== Nuclear GTP-binding protein NUG1 (NUG1), Saccharomyces cerevisiae ==

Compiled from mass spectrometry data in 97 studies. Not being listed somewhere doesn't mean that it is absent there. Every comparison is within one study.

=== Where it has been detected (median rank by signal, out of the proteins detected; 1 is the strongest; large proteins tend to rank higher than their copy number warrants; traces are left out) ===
• cultured cells — no. 610 of 3000 (80 studies, middle half 480 to 870)
• meiotic cells — no. 1200 of 2600 (1 study)
• colonies — no. 1400 of 2500 (1 study)

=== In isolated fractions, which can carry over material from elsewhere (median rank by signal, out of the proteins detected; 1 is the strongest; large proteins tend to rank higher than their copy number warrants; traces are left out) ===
• cultured cells, ribosomes — no. 120 of 1900 (1 study)
• cultured cells, carbonate-washed membranes — no. 180 of 2900 (1 study)
• cultured cells, crude membranes — no. 220 of 3500 (1 study)
• cultured cells, size-exclusion fraction 5 (high molecular weight) — no. 120 of 610 (1 study)
• cultured cells, size-exclusion fraction 6 (high molecular weight) — no. 120 of 580 (1 study)
• cultured cells, insoluble fraction — no. 280 of 3000 (2 studies, 260 to 290)
• cultured cells, 78,000 g pellet — no. 270 of 2800 (1 study)
• cultured cells, pellet fraction (high molecular weight complexes) — no. 150 of 830 (1 study)
• cultured cells, chromatin — no. 380 of 4300 (2 studies, 290 to 460)
• cultured cells, monosome fraction F1 — no. 240 of 1000 (1 study)
• cultured cells, nucleus — no. 520 of 3400 (2 studies, 270 to 770)
• cultured cells, soluble fraction — no. 470 of 2700 (2 studies, 420 to 510)
• cultured cells, 24,000 g pellet — no. 540 of 3400 (1 study)
• cultured cells, mitochondria — no. 580 of 3000 (1 study)
• cultured cells, ER membranes, Rtn1 immunoisolation — no. 490 of 1600 (1 study)
• cultured cells, cytosol — no. 650 of 2600 (1 study)
• cultured cells, 6,000 g pellet — no. 870 of 4000 (1 study)
• cultured cells, 12,000 g pellet — no. 830 of 3600 (1 study)
• cultured cells, 1,000 g pellet — no. 880 of 3900 (1 study)
• cultured cells, vacuolar membrane — no. 780 of 2600 (1 study)
• cultured cells, 3,000 g pellet — no. 1100 of 3900 (1 study)

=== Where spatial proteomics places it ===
• nucleus — yeast cells

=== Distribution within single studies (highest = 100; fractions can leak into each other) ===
• fractions of cultured cells: carbonate-washed membranes 100, crude membranes 81, ER membranes, Rtn1 immunoisolation 75, whole 38
• fractions of cultured cells: 100 kDa filter retentate 100, 50 kDa filter retentate 16, 30 kDa filter retentate 11
• fractions of cultured cells: 78,000 g pellet 100, 24,000 g pellet 45, 1,000 g pellet 39, 6,000 g pellet 36, down to 12,000 g pellet 29

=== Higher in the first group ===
• sucrose gradient fractions of formaldehyde-crosslinked cytoplasmic extracts from Saccharomyces cerevisiae BY4741 cells | 0.45 mM H2O2 (15 min) vs untreated, monosome fraction | 2.1× (n=4)
• sucrose gradient fractions of formaldehyde-crosslinked cytoplasmic extracts from Saccharomyces cerevisiae BY4741 cells | 10 mM 3-AT (15 min) vs untreated, monosome fraction | 1.7× (n=4)
• Saccharomyces cerevisiae cells | 2 h recovery vs YPE growth, wild type | 1.9× (n=3)

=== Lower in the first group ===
• wild-type Saccharomyces cerevisiae cells grown in SCD medium | tunicamycin (4 h) vs untreated | 2.4× (n=4)
• wild-type Saccharomyces cerevisiae cells grown in SCD medium | tunicamycin (4 h) vs untreated, in rpn4 deletion cells | 2.2× (n=4)
• soluble fraction of Saccharomyces cerevisiae cultures | 42 °C for 30 min vs 25 °C | 2.5× (n=6)
• soluble fraction of Saccharomyces cerevisiae cultures | 46 °C for 10 min vs 25 °C | 15× (n=3)
• soluble fraction of Saccharomyces cerevisiae cultures | 46 °C for 30 min vs 25 °C | 31× (n=3)
• Saccharomyces cerevisiae cells | 42 °C for 60 min vs 25 °C, wild type | 1.6× (n=3)
• Saccharomyces cerevisiae cells | 42 °C for 60 min vs 25 °C, Hsf1-depleted Msn2/4-deleted cells | 24× (n=3)
• Saccharomyces cerevisiae cells | Hsf1 depletion with Msn2/Msn4 deletion vs wild type, at 42 °C for 60 min | 17× (n=3)
• clarified lysate of Saccharomyces cerevisiae BY4742 cells from log-phase culture | desiccated and rehydrated soluble fraction vs total lysate | 1.8× (n=3)
• whole-cell homogenate of Saccharomyces cerevisiae (strain SSY122) cells grown in SCD medium | 8 mM DTT (2 h) vs untreated | 1.6× (n=3)
• whole-cell homogenate of Saccharomyces cerevisiae (strain SSY122) cells grown in SCD medium | 2 ug/ml tunicamycin (3 h) vs untreated | 1.9× (n=3)
• Saccharomyces cerevisiae cells | ethanol vs glucose as carbon source, wild type | 2.4× (n=4)
• mitochondria isolated from Saccharomyces cerevisiae YPH499 cells | 37 °C vs 23 °C in wild type | 1.8× (n=4)

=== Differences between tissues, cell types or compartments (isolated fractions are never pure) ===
• high-speed sedimentation fractions of cross-linked lysate of Saccharomyces cerevisiae cells expressing Myc-tagged Tpk3 | pellet vs supernatant fraction, unstressed | 7.8× higher (n=3)
• Saccharomyces cerevisiae cells expressing Elo3 bait grown in SCD complete medium | Elo3-isolated ER membranes vs whole cell lysate | 1.7× higher (n=3)
• Saccharomyces cerevisiae cells expressing Rtn1 bait grown in SCD complete medium | Rtn1-isolated ER membranes vs whole cell lysate | 2× higher (n=3)

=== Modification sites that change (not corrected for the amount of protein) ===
• S256 phosphorylation (P40010): Saccharomyces cerevisiae BY4741 cells | starvation vs exponential growth | 3.5× higher (n=2)
• S462 phosphorylation (P40010): Saccharomyces cerevisiae wild-type cells grown in synthetic dextrose complete medium | nitrogen starvation vs exponential growth, wild type | 2.3× lower (n=6)
• S470 phosphorylation (P40010): Saccharomyces cerevisiae cells grown in synthetic dextrose complete medium | rapamycin for 1 h vs untreated, in npr1 deletion cells | 1.7× lower (n=3)
• S470 phosphorylation (P40010): Saccharomyces cerevisiae wild-type cells grown in synthetic dextrose complete medium | nitrogen starvation vs exponential growth, wild type | 2.1× lower (n=6)
• S486 phosphorylation (P40010): Saccharomyces cerevisiae cells grown in synthetic dextrose complete medium | rapamycin for 1 h vs untreated, in npr1 deletion cells | 2× lower (n=3)
• S512 phosphorylation (P40010): Saccharomyces cerevisiae wild-type cells grown in synthetic dextrose complete medium | nitrogen starvation vs exponential growth, wild type | 1.7× lower (n=6)
• T517 phosphorylation (P40010): Saccharomyces cerevisiae wild-type cells grown in synthetic dextrose complete medium | nitrogen starvation vs exponential growth, wild type | 1.5× lower (n=6)